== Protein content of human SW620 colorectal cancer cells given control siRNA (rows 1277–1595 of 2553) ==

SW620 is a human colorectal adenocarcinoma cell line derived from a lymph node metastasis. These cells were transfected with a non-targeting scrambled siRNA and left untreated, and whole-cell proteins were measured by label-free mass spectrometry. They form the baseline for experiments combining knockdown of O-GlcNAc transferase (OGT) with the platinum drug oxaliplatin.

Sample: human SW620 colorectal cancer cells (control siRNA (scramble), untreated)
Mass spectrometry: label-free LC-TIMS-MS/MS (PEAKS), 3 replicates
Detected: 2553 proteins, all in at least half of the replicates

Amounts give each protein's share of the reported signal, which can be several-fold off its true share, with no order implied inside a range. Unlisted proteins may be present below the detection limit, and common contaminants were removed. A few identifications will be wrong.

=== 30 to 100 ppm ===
ACAD9, Complex I assembly factor ACAD9, mitochondrial [Q9H845]
ACO1, Cytoplasmic aconitate hydratase [P21399]
ACP1, Low molecular weight phosphotyrosine protein phosphatase [P24666]
ACSL4, Long-chain-fatty-acid--CoA ligase 4 [O60488]
ADI1, Acireductone dioxygenase [Q9BV57]
AGL, Glycogen debranching enzyme [P35573]
AK1, Adenylate kinase isoenzyme 1 [P00568]
ALDH3A2, Aldehyde dehydrogenase family 3 member A2 [P51648]
ALDH9A1, 4-trimethylaminobutyraldehyde dehydrogenase [P49189]
AP1M1, AP-1 complex subunit mu-1 [Q9BXS5]
AP3B1, AP-3 complex subunit beta-1 [O00203]
APP, Amyloid-beta precursor protein [P05067]
ARHGAP18, Rho GTPase-activating protein 18 [Q8N392]
ARHGEF1, Rho guanine nucleotide exchange factor 1 [Q92888]
ARHGEF7, Rho guanine nucleotide exchange factor 7 [Q14155]
ARID1A, AT-rich interactive domain-containing protein 1A [O14497]
ARMC10, Armadillo repeat-containing protein 10 [Q8N2F6]
ARPC5, Actin-related protein 2/3 complex subunit 5 [O15511]
ASPH, Aspartyl/asparaginyl beta-hydroxylase [Q12797]
ASPSCR1, Tether containing UBX domain for GLUT4 [Q9BZE9]
BLVRA, Biliverdin reductase A [P53004]
BMS1, Ribosome biogenesis protein BMS1 homolog [Q14692]
CAMK2D, Calcium/calmodulin-dependent protein kinase type II subunit delta [Q13557]
CAPN2, Calpain-2 catalytic subunit [P17655]
CAST, Calpastatin [P20810]
CBFB, Core-binding factor subunit beta [Q13951]
CBR1, Carbonyl reductase [NADPH] 1 [P16152]
CBX1, Chromobox protein homolog 1 [P83916]
CD81, CD81 antigen [P60033]
CDC73, Parafibromin [Q6P1J9]
CEBPZ, CCAAT/enhancer-binding protein zeta [Q03701]
CELF1, CUGBP Elav-like family member 1 [Q92879]
CHAMP1, Chromosome alignment-maintaining phosphoprotein 1 [Q96JM3]
CHMP4B, Charged multivesicular body protein 4b [Q9H444]
CKAP4, Cytoskeleton-associated protein 4 [Q07065]
CKB, Creatine kinase B-type [P12277]
CLPB, Mitochondrial disaggregase [Q9H078]
CLPX, ATP-dependent clpX-like chaperone, mitochondrial [O76031]
CMPK1, UMP-CMP kinase [P30085]
CNP, 2',3'-cyclic-nucleotide 3'-phosphodiesterase [P09543]
COA4, Cytochrome c oxidase assembly factor 4 homolog, mitochondrial [Q9NYJ1]
COMT, Catechol O-methyltransferase [P21964]
COPG2, Coatomer subunit gamma-2 [Q9UBF2]
COPS5, COP9 signalosome complex subunit 5 [Q92905]
COPS6, COP9 signalosome complex subunit 6 [Q7L5N1]
COPS7A, COP9 signalosome complex subunit 7a [Q9UBW8]
COPS7B, COP9 signalosome complex subunit 7b [Q9H9Q2]
COPS8, COP9 signalosome complex subunit 8 [Q99627]
CPSF1, Cleavage and polyadenylation specificity factor subunit 1 [Q10570]
CPSF2, Cleavage and polyadenylation specificity factor subunit 2 [Q9P2I0]
CPSF3, Cleavage and polyadenylation specificity factor subunit 3 [Q9UKF6]
CPT2, Carnitine O-palmitoyltransferase 2, mitochondrial [P23786]
CRK, Adapter molecule crk [P46108]
CRKL, Crk-like protein [P46109]
CSTF3, Cleavage stimulation factor subunit 3 [Q12996]
CTBP2, C-terminal-binding protein 2 [P56545]
CTTN, Src substrate cortactin [Q14247]
CUL1, Cullin-1 [Q13616]
DBNL, Drebrin-like protein [Q9UJU6]
DCTN1, Dynactin subunit 1 [Q14203]
DDAH2, Putative hydrolase DDAH2 [O95865]
DDT, D-dopachrome decarboxylase [P30046]
DDX27, Probable ATP-dependent RNA helicase DDX27 [Q96GQ7]
DFFA, DNA fragmentation factor subunit alpha [O00273]
DHODH, Dihydroorotate dehydrogenase (quinone), mitochondrial [Q02127]
DIABLO, Diablo IAP-binding mitochondrial protein [Q9NR28]
DIDO1, Death-inducer obliterator 1 [Q9BTC0]
DNAJA3, DnaJ homolog subfamily A member 3, mitochondrial [Q96EY1]
DNAJC7, DnaJ homolog subfamily C member 7 [Q99615]
DNAJC8, DnaJ homolog subfamily C member 8 [O75937]
DNAJC9, DnaJ homolog subfamily C member 9 [Q8WXX5]
DPY30, Protein dpy-30 homolog [Q9C005]
DRG1, Developmentally-regulated GTP-binding protein 1 [Q9Y295]
DRG2, Developmentally-regulated GTP-binding protein 2 [P55039]
DYNLL2, Dynein light chain 2, cytoplasmic [Q96FJ2]
EBNA1BP2, Probable rRNA-processing protein EBP2 [Q99848]
ECI2, Enoyl-CoA delta isomerase 2 [O75521]
EDF1, Endothelial differentiation-related factor 1 [O60869]
EHD4, EH domain-containing protein 4 [Q9H223]
EHMT2, Histone-lysine N-methyltransferase EHMT2 [Q96KQ7]
EIF3K, Eukaryotic translation initiation factor 3 subunit K [Q9UBQ5]
ENO2, Gamma-enolase [P09104]
EPB41L2, Band 4.1-like protein 2 [O43491]
ERAL1, GTPase Era, mitochondrial [O75616]
ESF1, ESF1 homolog [Q9H501]
ESRP1, Epithelial splicing regulatory protein 1 [Q6NXG1]
EXOSC1, Exosome complex component CSL4 [Q9Y3B2]
EXOSC5, Exosome complex component RRP46 [Q9NQT4]
FAM120A, Constitutive coactivator of PPAR-gamma-like protein 1 [Q9NZB2]
FAM162A, Protein FAM162A [Q96A26]
FDXR, NADPH:adrenodoxin oxidoreductase, mitochondrial [P22570]
FIS1, Mitochondrial fission 1 protein [Q9Y3D6]
FKBP8, Peptidyl-prolyl cis-trans isomerase FKBP8 [Q14318]
FOXK1, Forkhead box protein K1 [P85037]
FXN, Frataxin, mitochondrial [Q16595]
GATAD2B, Transcriptional repressor p66-beta [Q8WXI9]
GBE1, 1,4-alpha-glucan-branching enzyme [Q04446]
GCHFR, GTP cyclohydrolase 1 feedback regulatory protein [P30047]
GET3, ATPase GET3 [O43681]
GGCT, Gamma-glutamylcyclotransferase [O75223]
GMFB, Glia maturation factor beta [P60983]
GNAI3, Guanine nucleotide-binding protein G(i) subunit alpha-3 [P08754]
GOLGA3, Golgin subfamily A member 3 [Q08378]
GON7, EKC/KEOPS complex subunit GON7 [Q9BXV9]
GPKOW, G-patch domain and KOW motifs-containing protein [Q92917]
GPT2, Alanine aminotransferase 2 [Q8TD30]
GTF3C3, General transcription factor 3C polypeptide 3 [Q9Y5Q9]
HEBP1, Heme-binding protein 1 [Q9NRV9]
HLA-A, HLA class I histocompatibility antigen, A alpha chain [P04439]
HM13, Signal peptide peptidase [Q8TCT9]
HMG20A, High mobility group protein 20A [Q9NP66]
HMGCS1, Hydroxymethylglutaryl-CoA synthase, cytoplasmic [Q01581]
HMOX2, Heme oxygenase 2 [P30519]
HSD17B11, Estradiol 17-beta-dehydrogenase 11 [Q8NBQ5]
HSPA14, Heat shock 70 kDa protein 14 [Q0VDF9]
IDH3A, Isocitrate dehydrogenase [NAD] subunit alpha, mitochondrial [P50213]
IGF2R, Cation-independent mannose-6-phosphate receptor [P11717]
IMPDH1, Inosine-5'-monophosphate dehydrogenase 1 [P20839]
IRF2BP2, Interferon regulatory factor 2-binding protein 2 [Q7Z5L9]
JPT2, Jupiter microtubule associated homolog 2 [Q9H910]
KDM1A, Lysine-specific histone demethylase 1A [O60341]
KIF4A, Chromosome-associated kinesin KIF4A [O95239]
KPNA1, Importin subunit alpha-5 [P52294]
KPNA3, Importin subunit alpha-4 [O00505]
KPNA4, Importin subunit alpha-3 [O00629]
KPNA6, Importin subunit alpha-7 [O60684]
KRAS, GTPase KRas [P01116]
KTN1, Kinectin [Q86UP2]
LARP4, La-related protein 4 [Q71RC2]
LPCAT1, Lysophosphatidylcholine acyltransferase 1 [Q8NF37]
LSM14B, Protein LSM14 homolog B [Q9BX40]
LSM3, U6 snRNA-associated Sm-like protein LSm3 [P62310]
LSM4, U6 snRNA-associated Sm-like protein LSm4 [Q9Y4Z0]
LSS, Lanosterol synthase [P48449]
M6PR, Cation-dependent mannose-6-phosphate receptor [P20645]
MAK16, Protein MAK16 homolog [Q9BXY0]
MARS2, Methionine--tRNA ligase, mitochondrial [Q96GW9]
MBNL1, Muscleblind-like protein 1 [Q9NR56]
MCMBP, Mini-chromosome maintenance complex-binding protein [Q9BTE3]
MCU, Calcium uniporter protein, mitochondrial [Q8NE86]
MDC1, Mediator of DNA damage checkpoint protein 1 [Q14676]
MDN1, Midasin [Q9NU22]
MEMO1, Protein MEMO1 [Q9Y316]
MICOS13, MICOS complex subunit MIC13 [Q5XKP0]
MIPEP, Mitochondrial intermediate peptidase [Q99797]
MPST, 3-mercaptopyruvate sulfurtransferase [P25325]
MRPL11, Large ribosomal subunit protein uL11m [Q9Y3B7]
MRPL19, Large ribosomal subunit protein bL19m [P49406]
MRPL3, Large ribosomal subunit protein uL3m [P09001]
MRPL37, Large ribosomal subunit protein mL37 [Q9BZE1]
MRPL45, Large ribosomal subunit protein mL45 [Q9BRJ2]
MRPL50, Large ribosomal subunit protein mL50 [Q8N5N7]
MRPL53, Large ribosomal subunit protein mL53 [Q96EL3]
MRPS10, Small ribosomal subunit protein uS10m [P82664]
MRPS16, Small ribosomal subunit protein bS16m [Q9Y3D3]
MRPS18B, Small ribosomal subunit protein mS40 [Q9Y676]
MRPS23, Small ribosomal subunit protein mS23 [Q9Y3D9]
MRPS25, Small ribosomal subunit protein mS25 [P82663]
MRPS34, Small ribosomal subunit protein mS34 [P82930]
MRPS9, Small ribosomal subunit protein uS9m [P82933]
MRRF, Ribosome-recycling factor, mitochondrial [Q96E11]
MRTO4, mRNA turnover protein 4 homolog [Q9UKD2]
MTDH, Protein LYRIC [Q86UE4]
NAE1, NEDD8-activating enzyme E1 regulatory subunit [Q13564]
NANS, N-acetylneuraminate-9-phosphate synthase [Q9NR45]
NARS1, Asparagine--tRNA ligase, cytoplasmic [O43776]
NAXE, NAD(P)H-hydrate epimerase [Q8NCW5]
NCAPG, Condensin complex subunit 3 [Q9BPX3]
NCKAP1, Nck-associated protein 1 [Q9Y2A7]
NDC1, Nucleoporin NDC1 [Q9BTX1]
NDUFA4, Cytochrome c oxidase subunit NDUFA4 [O00483]
NDUFB10, NADH dehydrogenase [ubiquinone] 1 beta subcomplex subunit 10 [O96000]
NDUFV1, NADH dehydrogenase [ubiquinone] flavoprotein 1, mitochondrial [P49821]
NIT2, Omega-amidase NIT2 [Q9NQR4]
NKRF, NF-kappa-B-repressing factor [O15226]
NMT1, Glycylpeptide N-tetradecanoyltransferase 1 [P30419]
NOB1, RNA-binding protein NOB1 [Q9ULX3]
NOC4L, Nucleolar complex protein 4 homolog [Q9BVI4]
NOP14, Nucleolar protein 14 [P78316]
NSDHL, Sterol-4-alpha-carboxylate 3-dehydrogenase, decarboxylating [Q15738]
NSF, Vesicle-fusing ATPase [P46459]
NT5DC1, 5'-nucleotidase domain-containing protein 1 [Q5TFE4]
NTMT1, N-terminal Xaa-Pro-Lys N-methyltransferase 1 [Q9BV86]
NUBP2, Cytosolic Fe-S cluster assembly factor NUBP2 [Q9Y5Y2]
NUP153, Nuclear pore complex protein Nup153 [P49790]
NUP35, Nucleoporin NUP35 [Q8NFH5]
NUP43, Nucleoporin Nup43 [Q8NFH3]
NUP54, Nucleoporin p54 [Q7Z3B4]
NUP85, Nuclear pore complex protein Nup85 [Q9BW27]
P4HA1, Prolyl 4-hydroxylase subunit alpha-1 [P13674]
PBDC1, Protein PBDC1 [Q9BVG4]
PCYT2, Ethanolamine-phosphate cytidylyltransferase [Q99447]
PDAP1, 28 kDa heat- and acid-stable phosphoprotein [Q13442]
PDCD11, Protein RRP5 homolog [Q14690]
PDCL3, Phosducin-like protein 3 [Q9H2J4]
PDE12, 2',5'-phosphodiesterase 12 [Q6L8Q7]
PDLIM1, PDZ and LIM domain protein 1 [O00151]
PES1, Pescadillo homolog [O00541]
PFDN4, Prefoldin subunit 4 [Q9NQP4]
PFKL, ATP-dependent 6-phosphofructokinase, liver type [P17858]
PFKM, ATP-dependent 6-phosphofructokinase, muscle type [P08237]
PHF5A, PHD finger-like domain-containing protein 5A [Q7RTV0]
PHPT1, 14 kDa phosphohistidine phosphatase [Q9NRX4]
PIN1, Peptidyl-prolyl cis-trans isomerase NIMA-interacting 1 [Q13526]
PIN4, Peptidyl-prolyl cis-trans isomerase NIMA-interacting 4 [Q9Y237]
PIP4K2C, Phosphatidylinositol 5-phosphate 4-kinase type-2 gamma [Q8TBX8]
PLAA, Phospholipase A-2-activating protein [Q9Y263]
PLS1, Plastin-1 [Q14651]
POLDIP3, Polymerase delta-interacting protein 3 [Q9BY77]
POLR1A, DNA-directed RNA polymerase I subunit RPA1 [O95602]
POLR1C, DNA-directed RNA polymerases I and III subunit RPAC1 [O15160]
PON2, Serum paraoxonase/arylesterase 2 [Q15165]
PPAN, Suppressor of SWI4 1 homolog [Q9NQ55]
PPP5C, Serine/threonine-protein phosphatase 5 [P53041]
PPP6C, Serine/threonine-protein phosphatase 6 catalytic subunit [O00743]
PPP6R3, Serine/threonine-protein phosphatase 6 regulatory subunit 3 [Q5H9R7]
PRCP, Lysosomal Pro-X carboxypeptidase [P42785]
PREP, Prolyl endopeptidase [P48147]
PRIM1, DNA primase small subunit [P49642]
PRKAR1A, cAMP-dependent protein kinase type I-alpha regulatory subunit [P10644]
PROX1, Prospero homeobox protein 1 [Q92786]
PRP4K, Serine/threonine-protein kinase PRP4 homolog [Q13523]
PSMD8, 26S proteasome non-ATPase regulatory subunit 8 [P48556]
PTGES2, Prostaglandin E synthase 2 [Q9H7Z7]
RAB21, Ras-related protein Rab-21 [Q9UL25]
RAB8A, Ras-related protein Rab-8A [P61006]
RAD23A, UV excision repair protein RAD23 homolog A [P54725]
RAVER1, Ribonucleoprotein PTB-binding 1 [Q8IY67]
RBM12, RNA-binding protein 12 [Q9NTZ6]
RBX1, E3 ubiquitin-protein ligase RBX1 [P62877]
RDX, Radixin [P35241]
REXO2, Oligoribonuclease, mitochondrial [Q9Y3B8]
RHOA, Transforming protein RhoA [P61586]
RHOG, Rho-related GTP-binding protein RhoG [P84095]
RNPS1, RNA-binding protein with serine-rich domain 1 [Q15287]
RPA2, Replication protein A 32 kDa subunit [P15927]
RPL26, Large ribosomal subunit protein uL24 [P61254]
RPL36, Large ribosomal subunit protein eL36 [Q9Y3U8]
RPL7L1, Ribosomal protein uL30-like [Q6DKI1]
RPS29, Small ribosomal subunit protein uS14 [P62273]
RRP9, U3 small nucleolar RNA-interacting protein 2 [O43818]
RRS1, Ribosome biogenesis regulatory protein homolog [Q15050]
RSF1, Remodeling and spacing factor 1 [Q96T23]
S100A13, Protein S100-A13 [Q99584]
SAFB2, Scaffold attachment factor B2 [Q14151]
SAR1B, Small COPII coat GTPase SAR1B [Q9Y6B6]
SART3, Spliceosome associated factor 3, U4/U6 recycling protein [Q15020]
SBDS, Ribosome maturation protein SBDS [Q9Y3A5]
SCO1, Protein SCO1 homolog, mitochondrial [O75880]
SDHAF2, Succinate dehydrogenase assembly factor 2, mitochondrial [Q9NX18]
SDHB, Succinate dehydrogenase [ubiquinone] iron-sulfur subunit, mitochondrial [P21912]
SEC23B, Protein transport protein Sec23B [Q15437]
SEC31A, Protein transport protein Sec31A [O94979]
SEH1L, Nucleoporin SEH1 [Q96EE3]
SEPTIN11, Septin-11 [Q9NVA2]
SEPTIN6, Septin-6 [Q14141]
SF3B4, Splicing factor 3B subunit 4 [Q15427]
SH3BGRL2, SH3 domain-binding glutamic acid-rich-like protein 2 [Q9UJC5]
SHTN1, Shootin-1 [A0MZ66]
SLC12A2, Solute carrier family 12 member 2 [P55011]
SLC25A22, Mitochondrial glutamate carrier 1 [Q9H936]
SLC25A4, ADP/ATP translocase 1 [P12235]
SMARCB1, SWI/SNF-related matrix-associated actin-dependent regulator of chromatin subfamily B member 1 [Q12824]
SMARCE1, SWI/SNF-related matrix-associated actin-dependent regulator of chromatin subfamily E member 1 [Q969G3]
SMN1, Survival motor neuron protein [Q16637]
SMS, Spermine synthase [P52788]
SNX6, Sorting nexin-6 [Q9UNH7]
SPINT2, Kunitz-type protease inhibitor 2 [O43291]
SREK1, Splicing regulatory glutamine/lysine-rich protein 1 [Q8WXA9]
STAG2, Cohesin subunit SA-2 [Q8N3U4]
STAT1, Signal transducer and activator of transcription 1-alpha/beta [P42224]
SUCLA2, Succinate--CoA ligase [ADP-forming] subunit beta, mitochondrial [Q9P2R7]
SUMF2, Inactive C-alpha-formylglycine-generating enzyme 2 [Q8NBJ7]
SUPT5H, Transcription elongation factor SPT5 [O00267]
TCEA1, Transcription elongation factor A protein 1 [P23193]
THOC3, THO complex subunit 3 [Q96J01]
TIGAR, Fructose-2,6-bisphosphatase TIGAR [Q9NQ88]
TJP2, Tight junction protein 2 [Q9UDY2]
TLE3, Transducin-like enhancer protein 3 [Q04726]
TM9SF3, Transmembrane 9 superfamily member 3 [Q9HD45]
TMEM126A, Transmembrane protein 126A [Q9H061]
TMOD3, Tropomodulin-3 [Q9NYL9]
TMX2, Thioredoxin-related transmembrane protein 2 [Q9Y320]
TMX4, Thioredoxin-related transmembrane protein 4 [Q9H1E5]
TOP1, DNA topoisomerase 1 [P11387]
TOP2B, DNA topoisomerase 2-beta [Q02880]
TPD52, Tumor protein D52 [P55327]
TPP1, Tripeptidyl-peptidase 1 [O14773]
TRIP12, E3 ubiquitin-protein ligase TRIP12 [Q14669]
TRMT61A, tRNA (adenine(58)-N(1))-methyltransferase catalytic subunit TRMT61A [Q96FX7]
TRRAP, Transformation/transcription domain-associated protein [Q9Y4A5]
TSN, Translin [Q15631]
TSNAX, Translin-associated protein X [Q99598]
TXLNA, Alpha-taxilin [P40222]
TXLNG, Gamma-taxilin [Q9NUQ3]
TXNRD2, Thioredoxin reductase 2, mitochondrial [Q9NNW7]
UBAC2, Ubiquitin-associated domain-containing protein 2 [Q8NBM4]
UBE2I, SUMO-conjugating enzyme UBC9 [P63279]
UBE2V2, Ubiquitin-conjugating enzyme E2 variant 2 [Q15819]
UHRF1, E3 ubiquitin-protein ligase UHRF1 [Q96T88]
USP15, Ubiquitin carboxyl-terminal hydrolase 15 [Q9Y4E8]
USP9X, Ubiquitin carboxyl-terminal hydrolase 9X [Q93008]
UTP18, U3 small nucleolar RNA-associated protein 18 homolog [Q9Y5J1]
UTP3, Something about silencing protein 10 [Q9NQZ2]
VAMP8, Vesicle-associated membrane protein 8 [Q9BV40]
VPS26A, Vacuolar protein sorting-associated protein 26A [O75436]
VPS4A, Vacuolar protein sorting-associated protein 4A [Q9UN37]
VSNL1, Visinin-like protein 1 [P62760]
WBP11, WW domain-binding protein 11 [Q9Y2W2]
WDR4, tRNA (guanine-N(7)-)-methyltransferase non-catalytic subunit WDR4 [P57081]
WDR43, WD repeat-containing protein 43 [Q15061]
WDR74, WD repeat-containing protein 74 [Q6RFH5]
WDR77, Methylosome protein WDR77 [Q9BQA1]
XPO7, Exportin-7 [Q9UIA9]
YAP1, Transcriptional coactivator YAP1 [P46937]
YTHDF2, YTH domain-containing family protein 2 [Q9Y5A9]
ZC3HAV1, Zinc finger CCCH-type antiviral protein 1 [Q7Z2W4]
ZNRD2, Protein ZNRD2 [O60232]
ZW10, Centromere/kinetochore protein zw10 homolog [O43264]